# Ubiquitination sites in mouse liver on a high-fat versus a low-fat diet

Livers from mice fed a high-fat or a low-fat diet were digested with trypsin. Peptides carrying the diglycine remnant that trypsin leaves on modified lysines were enriched with a K-ε-GG antibody and quantified by label-free data-independent acquisition. The study asks how obesity reshapes hepatic ubiquitination, in the context of the fasting- and circadian-induced E3 ligase FBXO21.

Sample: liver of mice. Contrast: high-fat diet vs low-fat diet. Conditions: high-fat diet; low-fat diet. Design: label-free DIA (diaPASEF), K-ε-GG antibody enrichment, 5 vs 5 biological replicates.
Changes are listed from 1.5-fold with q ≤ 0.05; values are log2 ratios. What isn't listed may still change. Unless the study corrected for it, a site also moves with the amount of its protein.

Of 1544 ubiquitination (K-ε-GG remnant) sites compared, 8 were higher and 17 lower in “high-fat diet” than in “low-fat diet”.

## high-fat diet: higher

| gene | residue | accession | name | log2 ratio | replicates agreeing | q |
| --- | --- | --- | --- | --- | --- | --- |
| Iigp1 | K407 | Q9QZ85 | Interferon-inducible GTPase 1 | +2.1 | 5/5 | 0.0005 |
| Plin2 | K416 | P43883 | Perilipin-2 | +2.0 | 5/5 | 0.04 |
| Abcc3 | K934 | B2RX12 | ATP-binding cassette sub-family C member 3 | +1.9 | 5/5 | 0.04 |
| Iigp1 | K101 | Q9QZ85 | Interferon-inducible GTPase 1 | +1.9 | 5/5 | 0.02 |
| Iigp1 | K204 | Q9QZ85 | Interferon-inducible GTPase 1 | +1.7 | 5/5 | 0.008 |
| Cyp2e1 | K428 | Q05421 | Cytochrome P450 2E1 | +1.5 | 5/5 | 0.04 |
| Gbe1 | K578 | Q9D6Y9 | 1,4-alpha-glucan-branching enzyme | +1.2 | 5/5 | 0.04 |
| Aldh1a1 | K329 | P24549 | Aldehyde dehydrogenase 1A1 | +1.1 | 5/5 | 0.05 |

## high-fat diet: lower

| symbol | site | protein id | protein name | log2 ratio | replicates agreeing | q |
| --- | --- | --- | --- | --- | --- | --- |
| Cltc | K453 | Q68FD5 | Clathrin heavy chain 1 | -2.8 | 5/5 | 0.008 |
| Acly | K1077 | F6W1W7 |  | -2.0 | 3/3 | 0.01 |
| Gstp1 | K103 | P19157 | Glutathione S-transferase P 1 | -1.8 | 5/5 | 0.02 |
| Me1 | K492 | P06801 | NADP-dependent malic enzyme | -1.6 | 5/5 | 0.05 |
| Me1 | K476 | P06801 | NADP-dependent malic enzyme | -1.5 | 5/5 | 0.05 |
| Me1 | K26 | P06801 | NADP-dependent malic enzyme | -1.3 | 5/5 | 0.04 |
| Gstp1 | K128 | P19157 | Glutathione S-transferase P 1 | -1.3 | 5/5 | 0.02 |
| Comt | K264 | O88587 | Catechol O-methyltransferase | -1.2 | 5/5 | 0.05 |
| Fasn | K1878 | P19096 | Fatty acid synthase | -1.2 | 4/4 | 0.04 |

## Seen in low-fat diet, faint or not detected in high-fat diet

| gene name | site | accession | protein | replicates detected |
| --- | --- | --- | --- | --- |
| Aqp9 | K288 | Q9JJJ3 | Aquaporin-9 | 4/5 |
| Itch | K393 | Q8C863 | E3 ubiquitin-protein ligase Itchy | 4/5 |
| Eif4a1 | K146 | P60843 | Eukaryotic initiation factor 4A-I | 5/5 |
| Fasn | K1826 | P19096 | Fatty acid synthase | 4/5 |
| Psmd12 | K212 | Q9D8W5 | 26S proteasome non-ATPase regulatory subunit 12 | 4/5 |
| Nedd4 | K130 | P46935 | E3 ubiquitin-protein ligase NEDD4 | 4/5 |
| H2-T23 | K356 | P06339 | H-2 class I histocompatibility antigen, D-37 alpha chain | 4/5 |
| Me1 | K362 | P06801 | NADP-dependent malic enzyme | 5/5 |

Several sites that are lower under the high-fat diet sit on lipogenic enzymes (Me1, Fasn, Acly), whose own protein levels also fall on this diet. These site changes may therefore reflect less protein rather than altered modification. Sites on the interferon-inducible GTPase Iigp1 and on Plin2 are higher, and the diglycine remnant can also arise from the ubiquitin-like modifiers NEDD8 and ISG15.